## PADG_03315 (40S ribosomal protein S4), Paracoccidioides brasiliensis

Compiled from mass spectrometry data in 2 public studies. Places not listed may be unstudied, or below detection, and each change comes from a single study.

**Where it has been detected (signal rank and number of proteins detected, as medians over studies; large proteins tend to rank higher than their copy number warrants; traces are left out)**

• cultured cells [#180 of 1800 (1 study)]
• yeast cells [#340 of 1200 (1 study)]

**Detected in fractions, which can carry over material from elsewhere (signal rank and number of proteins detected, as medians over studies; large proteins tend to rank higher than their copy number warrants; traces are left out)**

• cultured cells, extracellular vesicles [#110 of 660 (1 study)]